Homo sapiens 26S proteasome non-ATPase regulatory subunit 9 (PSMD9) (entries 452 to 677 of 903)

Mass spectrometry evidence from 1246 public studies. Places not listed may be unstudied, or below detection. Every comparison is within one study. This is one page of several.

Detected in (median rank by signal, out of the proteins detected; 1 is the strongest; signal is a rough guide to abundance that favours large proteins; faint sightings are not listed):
• kidney cortex: rank 1600 of 4600 (2 studies, 1600 to 1700)
• bone marrow mesenchymal stromal cells: rank 1700 of 4800 (2 studies, 1200 to 2100)
• cardiac fibroblasts: rank 1300 of 3200 (2 studies, 1100 to 1600)
• fibroblasts (Homo sapiens with human cytomegalovirus): rank 1900 of 6600 (1 study)
• HPDE cells: rank 1200 of 2500 (1 study)
• SiHa cells: rank 910 of 1400 (1 study)
• hCMEC/D3 cells: rank 1800 of 5500 (2 studies, 1600 to 2000)
• iPSC-derived neuronal cells: rank 2100 of 7600 (1 study)
• H9 embryonic stem cells: rank 1600 of 4600 (1 study)
• WaGa cells (Homo sapiens with Merkel cell polyomavirus): rank 1600 of 4200 (1 study)
• skin: rank 1400 of 3400 (9 studies, middle half 1200 to 1700)
• seminal vesicle: rank 1000 of 1800 (1 study)
• mitral valve: rank 1300 of 3000 (1 study)
• bladder cancer cell lines: rank 1700 of 4900 (1 study)
• dermal microvascular endothelial cells: rank 2000 of 6700 (2 studies, 980 to 3000)
• NCI-H292 cells: rank 1100 of 2000 (1 study)
• bile: rank 1100 of 2000 (2 studies, 830 to 1300)
• OCI-AML3 cells: rank 1600 of 4300 (3 studies, 910 to 1800)
• osteoblasts: rank 2000 of 7100 (1 study)
• H1792 cells: rank 1300 of 2900 (1 study)
• nasal mucosa: rank 1500 of 4000 (1 study)
• ocular surface: rank 970 of 1600 (1 study)
• HCT116 cells: rank 1800 of 5300 (33 studies, middle half 1500 to 2300)
• N/TERT keratinocytes: rank 1700 of 4700 (1 study)
• MCF10A cells: rank 1600 of 4500 (10 studies, middle half 1300 to 2000)
• UPMM2 cells: rank 1300 of 3000 (1 study)
• induced hepatocytes: rank 1900 of 5900 (1 study)
• nasal epithelium ALI culture: rank 1600 of 4300 (1 study)
• MIA PaCa-2 cells: rank 1800 of 5200 (12 studies, middle half 1400 to 2000)
• NCI-H2030 cells: rank 1800 of 5600 (2 studies, 1700 to 2000)
• NALM-6 cells: rank 2200 of 8100 (1 study)
• MCF7-TR cells: rank 880 of 1300 (1 study)
• A549 cells (Homo sapiens with Severe acute respiratory syndrome coronavirus 2): rank 1600 of 4100 (4 studies, 990 to 1800)
• Caco-2 cells (Homo sapiens with Severe acute respiratory syndrome coronavirus 2): rank 1700 of 5100 (4 studies, 1600 to 2700)
• THP-1 cells: rank 1700 of 4800 (17 studies, middle half 1400 to 2000)
• MOLT-16 cells: rank 1400 of 3400 (1 study)
• infrarenal aorta: rank 1200 of 2300 (1 study)
• ME-1 cells: rank 1900 of 5800 (1 study)
• AsPC-1 cells: rank 1800 of 5300 (2 studies, 1700 to 1900)
• iPSC-derived cardiomyocytes: rank 1900 of 6100 (6 studies, 1000 to 3100)
• embryoid bodies: rank 2100 of 7200 (1 study)
• ARPE-19 cells: rank 2000 of 6600 (2 studies, 1400 to 2700)
• HepaRG cells: rank 1200 of 2400 (1 study)
• HepG2 cells: rank 1900 of 6000 (20 studies, middle half 1600 to 2400)
• rectal cancer: rank 1600 of 4000 (1 study)
• T47D cells: rank 1600 of 4300 (8 studies, middle half 1400 to 2000)
• HPAF-II cells: rank 1300 of 2700 (3 studies, 640 to 1500)
• bone marrow leukemic blasts: rank 1200 of 2200 (1 study)
• cardiac microtissue: rank 1400 of 3300 (1 study)
• nasal epithelium ALI culture (Homo sapiens with Severe acute respiratory syndrome coronavirus 2): rank 1600 of 4300 (1 study)
• patient-derived glioblastoma cells: rank 1600 of 4100 (1 study)
• urothelial cells: rank 2200 of 7500 (1 study)
• vertebra bone marrow: rank 1900 of 5400 (1 study)
• UPMM3 cells: rank 1400 of 3200 (1 study)
• U2OS cells: rank 1800 of 5200 (18 studies, middle half 1200 to 2300)
• iPSC-derived astrocytes (Homo sapiens with JC polyomavirus): rank 2200 of 7600 (1 study)
• frontal lobe: rank 1400 of 3000 (1 study)
• pancreatic cancer cells: rank 2100 of 7000 (2 studies, 1700 to 2600)
• HSMM-C3 cells: rank 1600 of 4100 (1 study)
• adipocytes: rank 1500 of 3700 (2 studies, 1500 to 1600)
• PSN1 cells: rank 2400 of 8900 (1 study)
• KBM-7 cells: rank 2200 of 7500 (1 study)
• PL-21 cells: rank 1900 of 5700 (1 study)
• colon organoids: rank 1500 of 3300 (3 studies, 1400 to 1900)
• pancreatic duct-like organoids: rank 1800 of 5200 (2 studies, 1600 to 2000)
• myocardium: rank 1400 of 2800 (1 study)
• oral squamous cell carcinoma tissue: rank 1100 of 1700 (1 study)
• renal proximal tubular epithelial cells: rank 2200 of 7500 (1 study)
• SeAx cells: rank 1500 of 3500 (1 study)
• KCNR cells: rank 2400 of 8700 (1 study)
• P12-ICHIKAWA cells: rank 1500 of 3300 (1 study)
• thyroid: rank 1200 of 2100 (2 studies, 1100 to 1300)
• BT-20 cells: rank 2000 of 6000 (2 studies, 1400 to 2600)
• 2102Ep cells: rank 1500 of 3200 (1 study)
• granulosa cells: rank 1600 of 4000 (4 studies, 1200 to 2800)
• H4 cells: rank 1900 of 5100 (1 study)
• iPS cells: rank 2200 of 7100 (2 studies, 1700 to 2700)
• stratum corneum: rank 1500 of 3500 (1 study)
• renal proximal tubular epithelial cells (Homo sapiens with BK polyomavirus): rank 2300 of 7500 (1 study)
• T-ALL cells: rank 2300 of 7500 (1 study)
• fibroblasts (Homo sapiens with Murine respirovirus): rank 2200 of 7300 (1 study)
• HFFF-TERT fibroblasts (Homo sapiens with Human betaherpesvirus 5): rank 2200 of 7000 (2 studies, 1600 to 2800)
• HPAC cells: rank 2100 of 6100 (1 study)
• fibroblasts: rank 2200 of 6800 (5 studies, 1100 to 2600)
• jejunal enteroids: rank 2200 of 6700 (1 study)
• high-grade glioma: rank 1800 of 4600 (1 study)
• visceral adipose tissue: rank 1200 of 2000 (2 studies, 770 to 1600)
• 786-O cells: rank 1200 of 2200 (1 study)
• testis: rank 2000 of 5700 (1 study)
• RC-K8 cells: rank 2300 of 7800 (1 study)
• thyroid gland: rank 1700 of 4100 (2 studies, 1600 to 1900)
• SUIT-2 cells: rank 1300 of 2300 (2 studies, 1200 to 1400)
• SK-HEP-1 cells: rank 1600 of 3600 (1 study)
• Expi293F cells: rank 1600 of 3400 (1 study)
• HEL cells: rank 2000 of 5500 (1 study)
• Ishikawa cells: rank 2000 of 5400 (2 studies, 1400 to 2500)
• ascending colon: rank 1300 of 2300 (1 study)
• 293T cells: rank 2000 of 5400 (2 studies, 1200 to 2800)
• DAOY cells: rank 2100 of 5900 (2 studies, 2000 to 2100)
• iPSC-derived macrophages: rank 1800 of 4500 (4 studies, 610 to 3300)
• cardiac organoids: rank 2000 of 5200 (2 studies, 1700 to 2200)
• urothelial cells (Homo sapiens with BK polyomavirus): rank 2400 of 7500 (1 study)
• valve interstitial cells: rank 2400 of 7600 (1 study)
• white matter: rank 1600 of 3600 (3 studies, 1300 to 3100)
• dermal lymphatic endothelial cells: rank 1900 of 4600 (1 study)
• heart left ventricle: rank 1800 of 4300 (4 studies, 1500 to 2800)
• umbilical cord blood: rank 1300 of 2200 (1 study)
• WM-266-4 cells: rank 1400 of 2500 (1 study)
• adrenal medulla: rank 1400 of 2400 (1 study)
• MKL-1 cells (Homo sapiens with Merkel cell polyomavirus): rank 1700 of 3900 (1 study)
• fibroblastic foci: rank 1400 of 2700 (1 study)
• CD8+ T cells: rank 1400 of 2600 (3 studies, 790 to 1600)
• peripheral blood leukocytes: rank 1800 of 4100 (1 study)
• SK-N-BE(2) cells: rank 2200 of 6600 (2 studies, 2000 to 2500)
• induced neurons: rank 2100 of 5900 (5 studies, 1400 to 3400)
• urinary bladder: rank 1900 of 4600 (1 study)
• olfactory neuroepithelial cells: rank 1500 of 2900 (1 study)
• thoracic aorta: rank 2300 of 6800 (1 study)
• THP-1 cells (Homo sapiens with Semliki Forest virus): rank 2000 of 4900 (1 study)
• cultured cancer cells: rank 2500 of 8300 (1 study)
• T-REx-293 cells: rank 2300 of 7100 (2 studies, 2200 to 2500)
• osteosarcoma cells: rank 2400 of 7100 (1 study)
• colon mucosa: rank 1700 of 3700 (4 studies, 1100 to 2100)
• skeletal muscle: rank 1500 of 3000 (9 studies, middle half 1300 to 1700)
• teratoma: rank 1600 of 3400 (1 study)
• DKFZ-BT40 cells: rank 2100 of 5600 (1 study)
• AML blasts: rank 2100 of 5800 (2 studies, 1500 to 2800)
• iPSC-derived astrocytes: rank 2400 of 6900 (3 studies, 1200 to 3000)
• cytotrophoblast progenitor cells: rank 1500 of 2900 (1 study)
• differentiated neural progenitor cells: rank 2200 of 5900 (1 study)
• colorectal tumor: rank 1800 of 4000 (5 studies, 920 to 2100)
• SKM-1 cells: rank 2200 of 6000 (1 study)
• H226 cells: rank 1600 of 3100 (1 study)
• SW1990 cells: rank 2400 of 7000 (1 study)
• VCaP cells: rank 2300 of 6300 (2 studies, 2200 to 2300)
• iPSC-derived cardiac cells: rank 2400 of 6800 (1 study)
• brainstem organoids: rank 1600 of 3000 (1 study)
• liver: rank 2000 of 4800 (16 studies, middle half 1500 to 2300)
• MDA-MB-468 cells: rank 2200 of 5600 (5 studies, 1300 to 2500)
• UPMD2 cells: rank 1600 of 3200 (1 study)
• ileum: rank 1700 of 3500 (1 study)
• CFPAC-1 cells: rank 1300 of 2200 (2 studies, 1300 to 1400)
• skeletal muscle myotubes: rank 1700 of 3400 (2 studies, 1600 to 1800)
• pericytes: rank 2300 of 6500 (1 study)
• skin tumor: rank 2300 of 6500 (1 study)
• induced pluripotent stem cells: rank 2600 of 7800 (13 studies, middle half 2300 to 2600)
• SK-N-BE(2) cells (Homo sapiens with Human alphaherpesvirus 3): rank 2200 of 5600 (1 study)
• tumor pericytes: rank 2200 of 5600 (1 study)
• Hep3B2.1-7 cells: rank 2400 of 6600 (1 study)
• placental villi (Homo sapiens with Zika virus): rank 1700 of 3200 (1 study)
• LM2 cells: rank 2500 of 7400 (1 study)
• kidney: rank 1600 of 3100 (6 studies, 900 to 2700)
• LGG275 astrocytoma cells: rank 2100 of 5300 (1 study)
• hippocampal graft (Homo sapiens with Mus musculus): rank 2600 of 7600 (1 study)
• brown adipocytes: rank 1600 of 3100 (1 study)
• kidney tubulointerstitium: rank 2400 of 6800 (1 study)
• GAMG cells: rank 2500 of 7000 (2 studies, 1200 to 3800)
• soleus muscle: rank 2000 of 4700 (2 studies, 2000 to 2100)
• ERα-CALUX cells: rank 2000 of 4700 (1 study)
• cerebellum: rank 1800 of 3800 (2 studies, 1800 to 1900)
• intrahepatic cholangiocarcinoma cell lines: rank 1500 of 2700 (1 study)
• pleura: rank 2200 of 5500 (1 study)
• lung tumor: rank 2000 of 4700 (5 studies, 1500 to 3400)
• HFFF2 cells: rank 2400 of 6700 (1 study)
• monocytes (Homo sapiens with Zika virus): rank 1600 of 2800 (1 study)
• kidney organoids: rank 1900 of 3800 (2 studies, 1700 to 2000)
• iPSC-derived neural cells: rank 2700 of 8300 (1 study)
• prefrontal cortex: rank 2800 of 8500 (1 study)
• NCI-H1650 cells: rank 1700 of 3300 (1 study)
• OV231 cells: rank 2600 of 7200 (1 study)
• SK-MEL-239 cells: rank 2100 of 4700 (1 study)
• cortical organoids: rank 2100 of 4900 (4 studies, 1500 to 2900)
• brain: rank 2100 of 4900 (4 studies, 930 to 3000)
• THP-1 cells (Homo sapiens with Mycobacterium marinum): rank 1700 of 3100 (1 study)
• SK-N-SH cells (Homo sapiens with West Nile virus): rank 1700 of 3200 (1 study)
• macrophages: rank 1800 of 3600 (2 studies, 1600 to 2100)
• KURAMOCHI cells: rank 2200 of 5100 (1 study)
• HFFF2 cells (Homo sapiens with Human betaherpesvirus 5): rank 2500 of 6800 (1 study)
• circulating osteoprogenitor cells: rank 1600 of 2900 (1 study)
• organotypic epidermis: rank 2500 of 6700 (1 study)
• pancreatic β-like cell spheroids: rank 1500 of 2400 (1 study)
• ChiPS4 cells: rank 1900 of 3900 (1 study)
• dorsolateral prefrontal cortex: rank 1700 of 2800 (1 study)
• right atrial appendage: rank 2000 of 3900 (1 study)
• glioblastoma primary cells: rank 1800 of 3200 (1 study)
• Hs 578T cells: rank 2300 of 5600 (2 studies, 2200 to 2400)
• NT2-D1 cells: rank 2200 of 4800 (1 study)
• Hs 766T cells: rank 1600 of 2700 (1 study)
• PNT1A cells: rank 2300 of 5300 (1 study)
• Ewing sarcoma xenograft tumors (Homo sapiens with Mus musculus): rank 2300 of 5600 (1 study)
• BT-549 cells: rank 2400 of 5900 (4 studies, 1400 to 3000)
• monocyte-derived dendritic cells: rank 1400 of 2100 (1 study)
• Huh7 cells (Homo sapiens with MERS coronavirus): rank 2600 of 6900 (1 study)
• MEG-01 cells: rank 2700 of 7300 (2 studies, 2200 to 3100)
• left atrial appendage: rank 1500 of 2200 (1 study)
• TIG-3 cells: rank 2600 of 6700 (1 study)
• occipital cortex: rank 2000 of 3800 (1 study)
• hippocampus: rank 2000 of 4200 (3 studies, 1800 to 2900)
• endothelial cells: rank 2100 of 4300 (1 study)
• Tig120 fibroblasts: rank 1900 of 3500 (1 study)
• LN-229 cells: rank 1700 of 2900 (1 study)
• low-density neutrophils: rank 1800 of 3200 (1 study)
• hepatic stellate cells: rank 2600 of 6400 (1 study)
• 92-1 cells: rank 1700 of 2900 (1 study)
• 293T cells (Homo sapiens with Severe acute respiratory syndrome coronavirus 2): rank 2800 of 7600 (1 study)
• sperm: rank 2100 of 4500 (6 studies, 1000 to 3000)
• metastatic pancreatic ductal adenocarcinoma tumor: rank 2700 of 7000 (1 study)
• acute myeloid leukemia cells: rank 2100 of 4300 (1 study)
• PEO1 cells: rank 2500 of 6300 (1 study)
• entorhinal cortex: rank 2200 of 4800 (1 study)
• iris: rank 1700 of 2800 (1 study)
• Huh7 cells (Homo sapiens with SARS coronavirus): rank 2600 of 6500 (1 study)
• NCI-H23 cells: rank 2400 of 5400 (2 studies, 1100 to 3600)
• premotor cortex: rank 2000 of 3700 (1 study)
• ovary: rank 1900 of 3600 (2 studies, 1400 to 2500)
• Capan-2 cells: rank 2000 of 3700 (2 studies, 1600 to 2300)
• Huh7 cells (Homo sapiens with Severe acute respiratory syndrome coronavirus 2): rank 2500 of 5900 (2 studies, 1800 to 3100)
• HT-1080 cells: rank 2300 of 5000 (5 studies, 930 to 4100)
• ovarian carcinoma: rank 2200 of 4400 (1 study)
• mammary xenograft tumor (Homo sapiens with Mus musculus): rank 2900 of 8100 (1 study)
• COR-L24 cells: rank 3000 of 8500 (1 study)
• dermis: rank 1600 of 2300 (3 studies, 540 to 1700)
• frontal cortex: rank 2100 of 4100 (3 studies, 1700 to 2200)
• cultured breast cell line: rank 2700 of 6900 (1 study)
• RD cells (Homo sapiens with Enterovirus A71): rank 1700 of 2600 (1 study)
• left ventricle myocardium: rank 1700 of 2700 (1 study)